Laminin subunit gamma 3 (LAMC3) in Sus scrofa [F1S0W7]

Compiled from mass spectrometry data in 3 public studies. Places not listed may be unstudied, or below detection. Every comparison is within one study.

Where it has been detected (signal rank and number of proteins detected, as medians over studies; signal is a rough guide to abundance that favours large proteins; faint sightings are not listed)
  anterior pituitary cells | rank 1900 of 6400 (1 study)
  endometrium | rank 1800 of 5100 (1 study)
  pancreas | rank 4200 of 6900 (1 study)